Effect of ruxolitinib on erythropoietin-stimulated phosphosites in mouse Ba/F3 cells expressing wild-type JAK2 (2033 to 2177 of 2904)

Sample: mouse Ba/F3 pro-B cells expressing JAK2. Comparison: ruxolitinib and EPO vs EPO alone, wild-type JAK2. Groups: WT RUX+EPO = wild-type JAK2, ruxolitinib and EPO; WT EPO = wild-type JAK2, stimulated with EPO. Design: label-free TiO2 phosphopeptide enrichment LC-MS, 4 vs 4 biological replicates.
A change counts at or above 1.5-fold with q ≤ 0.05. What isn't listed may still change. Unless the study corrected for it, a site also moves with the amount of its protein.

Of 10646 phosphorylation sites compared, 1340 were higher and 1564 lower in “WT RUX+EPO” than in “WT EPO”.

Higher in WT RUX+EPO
* Transcriptional regulator ATRX (Atrx S1223) [Q61687]: 1.7x, 4/4 agree, q=0.009
* Serine/arginine-rich splicing factor 9 (Srsf9 S194) [Q9D0B0]: 1.7x, 4/4 agree, q=0.004
* Mediator of RNA polymerase II transcription subunit 1 (Med1 S1481) [Q925J9]: 1.7x, 4/4 agree, q=0.002
* Gamma-adducin (Add3 S583) [Q9QYB5]: 1.7x, 4/4 agree, q=0.006
* Serine/threonine-protein kinase RIO2 (Riok2 S433) [Q9CQS5]: 1.7x, 4/4 agree, q=0.02
* Tyrosine-protein kinase Lyn (Lyn S19) [P25911]: 1.7x, 4/4 agree, q=0.003
* Myb-related protein B (Mybl2 S238 and/or S239) [P48972]: 1.7x, 4/4 agree, q=0.008
* Misshapen-like kinase 1 (Mink1 S729) [Q9JM52]: 1.7x, 4/4 agree, q=0.02
* Telomere-associated protein RIF1 (Rif1 S1387) [Q6PR54]: 1.7x, 4/4 agree, q=0.007
* Serine/threonine-protein kinase PAK 6 (Pak6 S363) [Q3ULB5]: 1.7x, 4/4 agree, q=0.02
* Chromodomain-helicase-DNA-binding protein 8 (Chd8 S1999) [Q09XV5]: 1.7x, 4/4 agree, q=0.003
* TP53-binding protein 1 (Tp53bp1 T305) [P70399]: 1.7x, 3/3 agree, q=0.03
* Methylcytosine dioxygenase TET2 (Tet2 S23) [Q4JK59]: 1.7x, 4/4 agree, q=0.04
* Methylcytosine dioxygenase TET2 (Tet2 S15) [Q4JK59]: 1.7x, 4/4 agree, q=0.04
* Echinoderm microtubule-associated protein-like 4 (Eml4 S144) [Q3UMY5]: 1.7x, 4/4 agree, q=0.007
* DNA excision repair protein ERCC-5 (Ercc5 S571) [P35689]: 1.7x, 4/4 agree, q=0.009
* Histone-lysine N-methyltransferase 2A (Kmt2a S1111) [P55200]: 1.7x, 2/2 agree, q=0.03
* Histone-lysine N-methyltransferase 2A (Kmt2a S1112 and/or S1116) [P55200]: 1.7x, 2/2 agree, q=0.03
* AP-3 complex subunit delta-1 (Ap3d1 S784) [O54774]: 1.7x, 4/4 agree, q=0.01
* Myosin light chain kinase, smooth muscle (Mylk S935) [Q6PDN3]: 1.7x, 4/4 agree, q=0.02
* Protein kinase C (Prkcd S652) [P28867]: 1.7x, 4/4 agree, q=0.006
* SWI/SNF-related matrix-associated actin-dependent regulator of chromatin subfamily A member 2 (Smarca2 S596) [Q6DIC0]: 1.7x, 4/4 agree, q=0.04
* Hepatoma-derived growth factor-related protein 2 (Hdgfl2 S603) [Q3UMU9]: 1.7x, 3/3 agree, q=0.01
* Structural maintenance of chromosomes protein 1A (Smc1a S360) [Q9CU62]: 1.7x, 4/4 agree, q=0.03
* Mastermind like transcriptional coactivator 3 (Maml3 S358) [D4QGC2]: 1.7x, 4/4 agree, q=0.04
* Transcriptional regulator ATRX (Atrx S992) [Q61687]: 1.7x, 4/4 agree, q=0.009
* Centrosomal protein of 170 kDa protein B (Cep170b S534) [Q80U49]: 1.7x, 4/4 agree, q=0.006
* Transcription factor 20 (Tcf20 S669) [Q9EPQ8]: 1.7x, 4/4 agree, q=0.02
* P2R1A-PPP2R2A-interacting phosphatase regulator 1 (Pabir1 S273) [Q9DB52]: 1.7x, 4/4 agree, q=0.03
* Apoptotic chromatin condensation inducer in the nucleus (Acin1 T417) [Q9JIX8]: 1.7x, 4/4 agree, q=0.02
* Transcriptional repressor p66 alpha (Gatad2a S105) [Q8CHY6]: 1.7x, 3/3 agree, q=0.02
* Spectrin alpha chain, non-erythrocytic 1 (Sptan1 S1029) [P16546]: 1.7x, 3/3 agree, q=0.03
* Protein NDRG1 (Ndrg1 S2) [Q62433]: 1.7x, 4/4 agree, q=0.04
* Polyamine-transporting ATPase 13A3 (Atp13a3 S163 and/or S166) [Q5XF89]: 1.7x, 4/4 agree, q=0.006
* E3 ubiquitin-protein ligase UBR4 (Ubr4 T2712) [A2AN08]: 1.7x, 4/4 agree, q=0.02
* Cyclin-dependent kinase 13 (Cdk13 S326) [Q69ZA1]: 1.7x, 4/4 agree, q=0.01
* Zinc finger and BTB domain containing 21 (Zbtb21 T979) [E9Q3R9]: 1.7x, 4/4 agree, q=0.004
* Histone-lysine N-methyltransferase SETD2 (Setd2 S624) [E9Q5F9]: 1.7x, 4/4 agree, q=0.005
* Rho guanine nucleotide exchange factor 40 (Arhgef40 S959) [Q3UPH7]: 1.7x, 4/4 agree, q=0.01
* Tight junction protein 2 (Tjp2 S378) [Q9Z0U1]: 1.7x, 4/4 agree, q=0.008
* Zinc finger CCCH domain-containing protein 13 (Zc3h13 S1090) [E9Q784]: 1.7x, 4/4 agree, q=0.02
* Lamina-associated polypeptide 2, isoforms alpha/zeta (Tmpo S67) [Q61033]: 1.7x, 4/4 agree, q=0.003
* Ankyrin repeat and KH domain containing 1 (Ankhd1 T90) [E9PUR0]: 1.7x, 3/3 agree, q=0.04
* SWI/SNF-related matrix-associated actin-dependent regulator of chromatin subfamily A containing DEAD/H box 1 (Smarcad1 S145) [Q04692]: 1.7x, 4/4 agree, q=0.03
* B-cell CLL/lymphoma 7 protein family member B (Bcl7b S148 and/or S152) [Q921K9]: 1.7x, 4/4 agree, q=0.02
* OTU domain-containing protein 4 (Otud4 S1017) [B2RRE7]: 1.7x, 4/4 agree, q=0.03
* Endothelial transcription factor GATA-2 (Gata2 S182) [O09100]: 1.7x, 4/4 agree, q=0.009
* Tight junction protein 2 (Tjp2 S380) [Q9Z0U1]: 1.7x, 4/4 agree, q=0.006
* MICAL-like protein 1 (Micall1 S628) [Q8BGT6]: 1.7x, 4/4 agree, q=0.01
* E3 ubiquitin-protein ligase RBBP6 (Rbbp6 S1683) [P97868]: 1.7x, 4/4 agree, q=0.04
* Ankyrin repeat and SAM domain-containing protein 1A (Anks1a S668) [P59672]: 1.7x, 4/4 agree, q=0.03
* Serine/threonine-protein kinase SIK3 (Sik3 S592) [Q6P4S6]: 1.7x, 4/4 agree, q=0.006
* AT-rich interactive domain-containing protein 1A (Arid1a S703) [A2BH40]: 1.7x, 4/4 agree, q=0.05
* Microtubule-associated serine/threonine-protein kinase 3 (Mast3 S946) [Q3U214]: 1.7x, 4/4 agree, q=0.05
* Microtubule-associated serine/threonine-protein kinase 3 (Mast3 S943) [Q3U214]: 1.7x, 4/4 agree, q=0.02
* Sorting nexin-29 (Snx29 S815) [Q9D3S3]: 1.7x, 4/4 agree, q=0.02
* Tight junction protein 2 (Tjp2 S393) [Q9Z0U1]: 1.7x, 4/4 agree, q=0.006
* Cyclin-dependent kinase 12 (Cdk12 S324) [Q14AX6]: 1.7x, 4/4 agree, q=0.03
* Cyclin-dependent kinase 13 (Cdk13 S396) [Q69ZA1]: 1.7x, 4/4 agree, q=0.009
* Zinc finger protein 768 (Znf768 S93 and/or S100) [Q8R0T2]: 1.7x, 4/4 agree, q=0.009
* E3 ubiquitin-protein ligase MYCBP2 (Mycbp2 S2861) [Q7TPH6]: 1.7x, 4/4 agree, q=0.003
* Huntingtin (Htt S411) [P42859]: 1.7x, 4/4 agree, q=0.02
* HECT-type E3 ubiquitin transferase (Herc1 S1428) [E9PZP8]: 1.7x, 2/2 agree, q=0.03
* Pogo transposable element with ZNF domain (Pogz S442) [Q8BZH4]: 1.7x, 4/4 agree, q=0.02
* MAP7 domain-containing protein 1 (Map7d1 S544) [A2AJI0]: 1.7x, 4/4 agree, q=0.01
* HMG box transcription factor BBX (Bbx S811) [Q8VBW5]: 1.7x, 4/4 agree, q=0.04
* Transcriptional repressor p66-beta (Gatad2b S123) [Q8VHR5]: 1.7x, 4/4 agree, q=0.005
* Ribonucleoprotein PTB-binding 1 (Raver1 T23) [Q9CW46]: 1.7x, 4/4 agree, q=0.002
* GATOR2 complex protein WDR24 (Wdr24 S598) [Q8CFJ9]: 1.7x, 3/3 agree, q=0.02
* GATOR2 complex protein WDR24 (Wdr24 S594) [Q8CFJ9]: 1.7x, 3/3 agree, q=0.02
* Retinoblastoma-like protein 2 (Rbl2 T980) [Q64700]: 1.7x, 4/4 agree, q=0.03
* A-kinase anchor protein 13 (Akap13 S1895) [E9Q394]: 1.7x, 4/4 agree, q=0.002

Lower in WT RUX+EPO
* CD44 antigen (Cd44 S771) [P15379]: 2.1x, 3/3 agree, q=0.02
* 3',5'-cyclic-AMP phosphodiesterase 4A (Pde4a S204) [O89084]: 2.1x, 4/4 agree, q=0.006
* Ribosome biogenesis protein SLX9 homolog (Slx9 S38) [P58468]: 2.1x, 4/4 agree, q=0.0004
* Transcriptional regulator ATRX (Atrx S84) [Q61687]: 2.1x, 3/3 agree, q=0.05
* Serine/arginine repetitive matrix protein 2 (Srrm2 S1230) [Q8BTI8]: 2.1x, 4/4 agree, q=0.007
* Tyrosine-protein phosphatase non-receptor type 12 (Ptpn12 S396) [P35831]: 2.1x, 4/4 agree, q=0.004
* Septin-7 (Septin7 S422) [O55131]: 2.1x, 4/4 agree, q=0.008
* Centlein (Cntln S5) [A2AM05]: 2.1x, 4/4 agree, q=0.003
* Protein Spindly (Spdl1 T555) [Q923A2]: 2.1x, 3/3 agree, q=0.009
* Pleckstrin homology domain-containing family A member 7 (Plekha7 S868) [Q3UIL6]: 2.1x, 3/3 agree, q=0.005
* Inactive rhomboid protein 2 (Rhbdf2 S360) [Q80WQ6]: 2.1x, 3/3 agree, q=0.002
* KAT8 regulatory NSL complex subunit 1 (Kansl1 S249) [Q80TG1]: 2.1x, 4/4 agree, q=0.008
* Mitotic deacetylase associated SANT domain protein (Mideas S456) [E9Q2I4]: 2.1x, 4/4 agree, q=0.002
* Histone H1.3 (H1-3 S56) [P43277]: 2x, 2/2 agree, q=0.03
* Cytosolic phospholipase A2 (Pla2g4a S728) [P47713]: 2x, 4/4 agree, q=0.003
* Regulation of nuclear pre-mRNA domain-containing protein 1B (Rprd1b S134) [Q9CSU0]: 2x, 4/4 agree, q=0.0008
* Nuclear pore complex protein Nup50 (Nup50 S234) [Q9JIH2]: 2x, 4/4 agree, q=0.03
* Mediator of DNA damage checkpoint protein 1 (Mdc1 S1443) [Q5PSV9]: 2x, 4/4 agree, q=0.004
* TGF-beta-activated kinase 1 and MAP3K7-binding protein 2 (Tab2 S450) [Q99K90]: 2x, 3/3 agree, q=0.01
* Testis-expressed protein 2 (Tex2 S269) [Q6ZPJ0]: 2x, 4/4 agree, q=0.04
* MICAL-like protein 2 (Micall2 S153) [Q3TN34]: 2x, 4/4 agree, q=0.03
* FYN-binding protein 1 (Fyb1 S568) [O35601]: 2x, 4/4 agree, q=0.03
* Targeting protein for Xklp2 (Tpx2 S110) [A2APB8]: 2x, 2/2 agree, q=0.02
* Centrosomal protein of 162 kDa (Cep162 S899) [Q6ZQ06]: 2x, 4/4 agree, q=0.02
* WD repeat-containing protein 81 (Wdr81 S1570) [Q5ND34]: 2x, 4/4 agree, q=0.02
* Far upstream element-binding protein 2 (Khsrp S60) [Q3U0V1]: 2x, 4/4 agree, q=0.01
* Protein capicua homolog (Cic S225) [Q924A2]: 2x, 2/2 agree, q=0.05
* Pyridoxal-dependent decarboxylase domain-containing protein 1 (Pdxdc1 T687) [Q99K01]: 2x, 4/4 agree, q=0.0007
* DNA ligase 1 (Lig1 S191) [P37913]: 2x, 3/3 agree, q=0.02
* Polypyrimidine tract-binding protein 1 (Ptbp1 S437) [P17225]: 2x, 4/4 agree, q=0.04
* SWI/SNF-related matrix-associated actin-dependent regulator of chromatin subfamily A containing DEAD/H box 1 (Smarcad1 S57) [Q04692]: 2x, 3/3 agree, q=0.04
* Mitochondrial potassium channel (Ccdc51 S280) [Q3URS9]: 2x, 4/4 agree, q=0.02
* NAD-dependent protein deacetylase sirtuin-2 (Sirt2 S368) [Q8VDQ8]: 2x, 3/3 agree, q=0.01
* Large ribosomal subunit protein P2 (Rplp2 S79) [P99027]: 2x, 3/3 agree, q=0.02
* UPF0690 protein C1orf52 homolog (Q9CWU4 S156): 2x, 4/4 agree, q=0.02
* Chromosome alignment-maintaining phosphoprotein 1 (Champ1 S532) [Q8K327]: 2x, 4/4 agree, q=0.003
* Hexokinase-2 (Hk2 S340) [O08528]: 2x, 4/4 agree, q=0.002
* Ubiquitin-associated protein 2-like (Ubap2l S436) [Q80X50]: 2x, 4/4 agree, q=0.01
* Pleckstrin homology domain-containing family A member 7 (Plekha7 S864) [Q3UIL6]: 2x, 4/4 agree, q=0.0009
* Centriolar coiled-coil protein of 110 kDa (Ccp110 S129) [Q7TSH4]: 2x, 3/3 agree, q=0.02
* SH3 and multiple ankyrin repeat domains protein 3 (Shank3 S375) [Q4ACU6]: 2x, 4/4 agree, q=0.007
* Serine/threonine-protein phosphatase 1 regulatory subunit 10 (Ppp1r10 S313) [Q80W00]: 2x, 4/4 agree, q=0.004
* Bromodomain-containing protein 8 (Brd8 S268) [Q8R3B7]: 2x, 4/4 agree, q=0.003
* Phostensin (Ppp1r18 S212) [Q8BQ30]: 2x, 4/4 agree, q=0.002
* A-kinase anchor protein 1, mitochondrial (Akap1 S101) [O08715]: 2x, 4/4 agree, q=0.005
* BUD13 homolog (Bud13 S320) [Q8R149]: 2x, 3/3 agree, q=0.03
* Ribosomal RNA processing protein 1 homolog B (Rrp1b S528) [Q91YK2]: 2x, 4/4 agree, q=0.006
* Eukaryotic initiation factor 4A-III (Eif4a3 S12) [Q91VC3]: 2x, 3/3 agree, q=0.02
* C2 domain-containing protein 5 (C2cd5 S295) [Q7TPS5]: 2x, 4/4 agree, q=0.003
* Cytoplasmic dynein 1 light intermediate chain 1 (Dync1li1 T513) [Q8R1Q8]: 2x, 4/4 agree, q=0.0009
* Retinoic acid-induced protein 1 (Rai1 T1329) [Q61818]: 2x, 4/4 agree, q=0.008
* Coronin-1B (Coro1b S415) [Q9WUM3]: 2x, 4/4 agree, q=0.04
* DnaJ homolog subfamily C member 2 (Dnajc2 S49) [P54103]: 2x, 4/4 agree, q=0.004
* Centrosomal protein of 170 kDa protein B (Cep170b S1166) [Q80U49]: 2x, 3/3 agree, q=0.02
* Capping protein-inhibiting regulator of actin dynamics (Cracd T1033) [Q5PR69]: 2x, 4/4 agree, q=0.001
* Golgi reassembly-stacking protein 1 (Gorasp1 T216) [Q91X51]: 2x, 3/3 agree, q=0.04
* Capping protein-inhibiting regulator of actin dynamics (Cracd S1036) [Q5PR69]: 2x, 4/4 agree, q=0.004
* Probable ATP-dependent RNA helicase DDX23 (Ddx23 S108) [D3Z0M9]: 2x, 4/4 agree, q=0.02
* A-kinase anchor protein 13 (Akap13 S2361) [E9Q394]: 2x, 4/4 agree, q=0.003
* Zinc finger and BTB domain containing 21 (Zbtb21 S411) [E9Q3R9]: 2x, 4/4 agree, q=0.01
* SR-related and CTD-associated factor 4 (Scaf4 S717) [Q7TSH6]: 2x, 4/4 agree, q=0.01
* BMS1 homolog, ribosome assembly protein (Yeast) (Bms1 T803) [Q6PGF5]: 2x, 4/4 agree, q=0.04
* E3 ubiquitin-protein ligase RBBP6 (Rbbp6 S727) [P97868]: 2x, 3/3 agree, q=0.02
* Centromere protein C (Cenpc S79) [P49452]: 2x, 4/4 agree, q=0.03
* Apoptosis-inducing factor 1, mitochondrial (Aifm1 T520) [Q9Z0X1]: 2x, 4/4 agree, q=0.008
* Nucleolin (Ncl S563) [P09405]: 2x, 4/4 agree, q=0.006
* H/ACA ribonucleoprotein complex subunit 2 (Nhp2 S11) [Q9CRB2]: 2x, 4/4 agree, q=0.009
* Sister chromatid cohesion protein PDS5 homolog A (Pds5a S1186) [Q6A026]: 2x, 3/3 agree, q=0.02
* Heterogeneous nuclear ribonucleoprotein M (Hnrnpm S574) [Q9D0E1]: 2x, 3/3 agree, q=0.02
* Nuclear pore complex protein Nup98-Nup96 (Nup98 S1040) [Q6PFD9]: 2x, 2/2 agree, q=0.04
* Mediator of DNA damage checkpoint protein 1 (Mdc1 S977) [Q5PSV9]: 2x, 3/3 agree, q=0.03
* Ubiquitin carboxyl-terminal hydrolase 42 (Usp42 S1234) [B2RQC2]: 2x, 3/3 agree, q=0.02
* Centlein (Cntln S9) [A2AM05]: 2x, 4/4 agree, q=0.007